## Arabidopsis thaliana SAT3, Serine acetyltransferase 3, mitochondrial

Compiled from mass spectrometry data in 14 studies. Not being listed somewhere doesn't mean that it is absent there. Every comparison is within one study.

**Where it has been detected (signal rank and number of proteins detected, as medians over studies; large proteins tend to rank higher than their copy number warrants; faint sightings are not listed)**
  leaf; #1800 of 3700 (1 study)
  root; #2700 of 7600 (3 studies, 2400 to 3100)
  seedling; #2800 of 5600 (8 studies, middle half 2100 to 3100)
  whole plant; #3400 of 7700 (2 studies, 3000 to 3800)
  shoot; #3500 of 6100 (2 studies, 3300 to 3700)

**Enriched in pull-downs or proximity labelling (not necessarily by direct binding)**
  mRACE pull-down of MTF-labelled mitochondria vs wild-type negative control, root cultures [mRACE affinity purifications from Arabidopsis thaliana root cultures]: 5.5x (n=3)